== Collectin-10 (COLEC10), Homo sapiens ==

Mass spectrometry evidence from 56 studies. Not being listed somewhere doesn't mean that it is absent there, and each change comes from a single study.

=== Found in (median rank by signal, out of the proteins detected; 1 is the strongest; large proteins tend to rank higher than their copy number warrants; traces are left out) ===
  follicular fluid [no. 390 of 980 (1 study)]
  blood plasma [no. 280 of 530 (13 studies, middle half 280 to 310)]
  blood serum [no. 300 of 510 (6 studies, 210 to 340)]
  surgical drain fluid [no. 580 of 1700 (1 study)]
  pancreatic β-like cell spheroids [no. 1200 of 2400 (1 study)]
  iPSC-derived cardioids [no. 2500 of 4600 (1 study)]
  hepatic stellate cells [no. 3100 of 6400 (1 study)]
  carotid atherosclerotic plaque [no. 2900 of 4400 (1 study)]
  pleura [no. 3300 of 5500 (1 study)]
  placenta barrier model [no. 4300 of 7200 (1 study)]

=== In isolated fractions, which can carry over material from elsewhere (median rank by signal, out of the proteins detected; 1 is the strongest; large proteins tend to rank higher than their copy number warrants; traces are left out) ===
  blood plasma, extracellular vesicles [no. 130 of 1200 (4 studies, 77 to 300)]
  blood plasma, depleted of abundant proteins [no. 210 of 2200 (9 studies, middle half 200 to 270)]
  MDA-MB-231 cells, exosomes [no. 120 of 530 (1 study)]
  HCT116 cells, extracellular vesicles [no. 150 of 630 (1 study)]
  blood serum, depleted of abundant proteins [no. 220 of 870 (3 studies, 210 to 280)]
  PANC-1 cells, extracellular vesicles [no. 660 of 2500 (1 study)]

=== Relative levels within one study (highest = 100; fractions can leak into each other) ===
  hepatic stellate cells 100, Kupffer cells 12, liver sinusoidal endothelial cells 5
  fractions of blood plasma: depleted of abundant proteins 100, extracellular vesicles 16

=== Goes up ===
  cerebrospinal fluid from human patients | subarachnoid hemorrhage vs control | 2.6x (n=4)
  proliferative early-passage human IMR90 lung fibroblasts | hydrogen peroxide (2 h, lysed 24 h later) vs untreated | 1.7x (n=3)
  human K562 chronic myeloid leukemia cells and their imatinib-resistant derivative ImR | imatinib-resistant ImR vs parental K562, both drug-free | 2.2x (n=4)
  tissue-engineered human veins | reconditioning with whole blood vs decellularized | 3.3x (n=15)
  human WI-38 fibroblast cells | aging vs control | 2.7x

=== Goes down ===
  adrenal gland tissue from children | adrenocortical tumour vs normal adrenal tissue | 2.8x (n=32)
  blood plasma fractions of elderly patients after depletion of abundant proteins | activated platelet-rich plasma vs platelet-poor plasma | 1.5x (n=32)
  proliferative early-passage human IMR90 lung fibroblasts | Inflachromene (5 days) vs untreated | quantified only in untreated (n=3)
  decellularized extracellular matrix deposited by iPSC-derived cardiac fibroblasts | pro-fibrotic conditions (no bFGF, higher seeding density) vs control (bFGF) | quantified only in Control (n=3)

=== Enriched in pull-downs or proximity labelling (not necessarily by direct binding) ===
  human cerebrospinal fluid peptides in the flow-through of mixed-mode anion exchange glycopeptide enrichment | nanoparticle set B enrichment vs no nanoparticles | 4.4x (n=2)
  engineered vascular tissues (fibrin-based 3D hydrogels) from primary human aortic smooth muscle cells, deglycosylated | guanidine-extracted ECM-enriched fraction vs tissue lysis buffer soluble fraction | 5.4x (n=7)
  anti-myc pull-downs from human HEK293T cells | EMC1-myc (Bpa variants) pull-down vs empty vector control | 4.6x (n=4)